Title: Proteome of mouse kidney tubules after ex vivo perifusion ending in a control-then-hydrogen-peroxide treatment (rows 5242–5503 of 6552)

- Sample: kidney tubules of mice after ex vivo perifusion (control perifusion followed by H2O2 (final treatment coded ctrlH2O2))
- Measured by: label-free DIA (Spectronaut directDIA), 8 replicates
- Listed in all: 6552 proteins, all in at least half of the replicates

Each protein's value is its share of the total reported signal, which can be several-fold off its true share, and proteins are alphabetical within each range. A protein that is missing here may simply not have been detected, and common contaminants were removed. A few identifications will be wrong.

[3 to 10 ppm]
Abl1 [P00520]; Actg2 [P63268]; Adra2b [P30545]; Adrm1 [Q9JKV1]; Adss1 [P28650]; Ak6 [Q8VCP8]; Alg1 [Q921Q3]; Alg9 [Q8VDI9]; Anapc2 [Q8BZQ7]; Ap4e1 [Q80V94]; Ap5z1 [Q3U829]; Arhgap12 [Q8C0D4]; Arhgap31 [A6X8Z5]; Arhgap35 [Q91YM2]; Arid2 [E9Q7E2]; Ascc2 [Q91WR3]; Atg7 [Q9D906]; Atxn3 [Q9CVD2]; Azi2 [Q9QYP6]; Bacc1 [Q9DCT6]; Bicd2 [Q921C5]; Borcs6 [Q9D6W8]; Brap [Q99MP8]; Brcc3 [P46737]; Bud23 [Q9CY21]; C9 [P06683].
Cbx3 [P23198]; Ccdc9 [Q8VC31]; Ccdc91 [Q9D8L5]; Ccnk [O88874]; Cdk2 [P97377]; Cdk4 [P30285]; Celsr2 [Q9R0M0]; Cfap36 [Q8C6E0]; Cgrrf1 [Q8BMJ7]; Chmp4c [Q9D7F7]; Cnnm4 [Q69ZF7]; Cog8 [Q9JJA2]; Cp [Q61147]; Cpsf4 [Q8BQZ5]; Cspg4 [Q8VHY0]; Ctnnal1 [O88327]; Cwc15 [Q9JHS9]; Cyth2 [P63034]; Ddx47 [Q9CWX9]; Def8 [Q99J78]; Derpc [P0CG14]; Dhx36 [Q8VHK9]; Dnajc1 [Q61712]; Dnajc22 [Q8CHS2]; Dop1a [Q8BL99]; Dpp8 [Q80YA7].
Dvl3 [Q61062]; Ecd [Q9CS74]; Efnb1 [P52795]; Elmo2 [Q8BHL5]; Enoph1 [Q8BGB7]; Eogt [Q8BYW9]; Eral1 [Q9CZU4]; Erbb3 [Q61526]; Ercc1 [P07903]; Erf [P70459]; Evi5l [H3BL92]; Exoc3l4 [Q6DIA2]; Fads6 [Q80UG1]; Fbxo4 [Q8CHQ0]; Fez2 [Q6TYB5]; Fgd4 [Q91ZT5]; Fmnl1 [Q9JL26]; Fyco1 [Q8VDC1]; Galnt16 [Q9JJ61]; Gc [P21614]; Gnl3 [Q8CI11]; Golim4 [Q8BXA1]; Gpat4 [Q8K2C8]; Gtf2a1 [Q99PM3]; Gtf2e1 [Q9D0D5]; Gtf2e2 [Q9D902].
Gtf2h4 [O70422]; Gtf3c5 [Q8R2T8]; Gtpbp6 [Q3U6U5]; Herpud2 [Q9JJC9]; Hip1 [Q8VD75]; Hmg20a [Q9DC33]; Hmgcr [Q01237]; Homer1 [Q9Z2Y3]; Ift22 [Q9DAI2]; Ift74 [Q8BKE9]; Ikbkg [O88522]; Il17ra [Q60943]; IntS13 [Q8QZV7]; Ints4 [Q8CIM8]; Ints5 [Q8CHT3]; Ints9 [Q8K114]; Irs2 [P81122]; Itih4 [A6X935]; Itpr3 [P70227]; Jpt1 [P97825]; Kank2 [Q8BX02]; Kansl1l [Q5DTI6]; Kat8 [Q9D1P2]; Kdm2a [P59997]; Kifap3 [P70188]; Kifc3 [O35231].
Klhdc4 [Q921I2]; Lgals9 [O08573]; Lgr4 [A2ARI4]; Lrrc8c [Q8R502]; Malsu1 [Q9CWV0]; Map3k2 [Q61083]; Map4k3 [Q99JP0]; Marchf6 [Q6ZQ89]; Matn2 [O08746]; Mboat2 [Q8R3I2]; Med14 [A2ABV5]; Mettl16 [Q9CQG2]; Mettl3 [Q8C3P7]; Mfap1a/Mfap1b [C0HKD8]; Mfsd4a [Q6PDC8]; Mgme1 [Q9CXC3]; Mical3 [Q8CJ19]; Mndal [D0QMC3]; Mpp2 [Q9WV34]; mt-Nd2 [P03893]; Mta1 [Q8K4B0]; Mtmr6 [Q8VE11]; Myo10 [F8VQB6]; Nab1 [Q61122]; Nav2 [V9GX91]; Nbeal2 [Q6ZQA0].
Ndst1 [Q3UHN9]; Nectin1 [Q9JKF6]; Nelfe [P19426]; Neurl4 [Q5NCX5]; Nf2 [P46662]; Nkrf [Q8BY02]; Nmi [O35309]; Nr2f2 [P43135]; Nrf1 [Q9WU00]; Nrm [Q8VC65]; Nt5dc3 [Q3UHB1]; Ogfr [Q99PG2]; Osbpl2 [Q8BX94]; Otud7b [B2RUR8]; Otulin [Q3UCV8]; Pag1 [Q3U1F9]; Parp9 [Q8CAS9]; Pip5k1a [P70182]; Plcd3 [Q8K2J0]; Plcg1 [Q62077]; Pno1 [Q9CPS7]; Pofut1 [Q91ZW2]; Polb [Q8K409]; Pole3 [Q9JKP7]; Ppp1r10 [Q80W00]; Ppp2r3a [B2RXC8].
Prcc [Q9EQC8]; Prrc2b [Q7TPM1]; Psen2 [Q61144]; Psmg1 [Q9JK23]; Ptpn14 [Q62130]; Ptprj [Q64455]; Pus10 [Q9D3U0]; Pxdn [Q3UQ28]; Pycard [Q9EPB4]; Q9CRC3 (UPF0235 protein C15orf40 homolog); Q9CWU4 (UPF0690 protein C1orf52 homolog); Q9CYI0 (Protein Njmu-R1); Q9D7E4 (UPF0449 protein C19orf25 homolog); Qtrt2 [B8ZXI1]; R3hdm2 [Q80TM6]; Rab11fip1 [Q9D620]; Rab11fip2 [G3XA57]; Rabepk [Q8VCH5]; Rasip1 [Q3U0S6]; Rbbp6 [P97868]; Rbm33 [Q9CXK9]; Rcc1l [Q9CYF5]; Retreg3 [Q9CQV4]; Rfc5 [Q9D0F6]; Rhbdf1 [Q6PIX5]; Ric8a [Q3TIR3].
Rilpl2 [Q99LE1]; Rnaseh2a [Q9CWY8]; Rnaseh2c [Q9CQ18]; Rnf121 [Q8R1Z9]; Rngtt [O55236]; Rpp40 [Q8R1F9]; Rsrc1 [Q9DBU6]; Rsrc2 [A2RTL5]; Rtf2 [Q99K95]; Rusc1 [Q8BG26]; Sdcbp [O08992]; Sde2 [Q8K1J5]; Senp7 [Q8BUH8]; Serac1 [Q3U213]; Serpina1d [Q00897]; Sidt2 [Q8CIF6]; Sike1 [Q9CPR7]; Slc2a4 [P14142]; Slc2a9 [Q3T9X0]; Slc35e1 [Q8CD26]; Slc39a14 [Q75N73]; Slc4a1ap [E9PX68]; Slc6a9 [P28571]; Smad3 [Q8BUN5]; Smad5 [P97454]; Smg5 [Q6ZPY2].
Smpd1 [Q04519]; Snx33 [Q4VAA7]; Soat1 [Q61263]; Spint1 [Q9R097]; Sqle [P52019]; Stat6 [P52633]; Stk16 [O88697]; Stk39 [Q9Z1W9]; Stk4 [Q9JI11]; Stom [P54116]; Strn4 [P58404]; Stxbp5l [Q5DQR4]; Sugp1 [Q8CH02]; Taok2 [Q6ZQ29]; Tfcp2 [Q9ERA0]; Tgfb1i1 [Q62219]; Tgfbr1 [Q64729]; Thbd [P15306]; Tmcc3 [Q8R310]; Tmco3 [Q8BH01]; Tmem134 [Q8R0J4]; Tmem169 [Q8BG50]; Tnfaip1 [O70479]; Top1mt [Q8R4U6]; Traf6 [P70196]; Trappc10 [Q3TLI0].
Trim7 [Q923T7]; Trub2 [Q91WG3]; Tspan15 [F7BWT7]; Ttc13 [A0A1L1SSC7]; Ttpa [Q8BWP5]; Ttyh3 [Q6P5F7]; Tubgcp3 [P58854]; Twf2 [Q9Z0P5]; Txndc9 [Q9CQ79]; Ubap2 [Q91VX2]; Ubfd1 [Q78JW9]; Usp25 [P57080]; Usp30 [Q3UN04]; Virma [A2AIV2]; Vps26c [O35075]; Vps37a [Q8CHS8]; Vwa1 [Q8R2Z5]; Wdr24 [Q8CFJ9]; Wdr3 [Q8BHB4]; Wdr33 [Q8K4P0]; Ythdf1 [P59326]; Zc3h7a [E9PWW6]; Zfand2b [Q91X58]; Zfand6 [Q9DCH6]; Zfyve16 [Q80U44]; Zhx1 [P70121].
Zkscan1 [Q8BGS3]; Zmynd11 [Q8R5C8].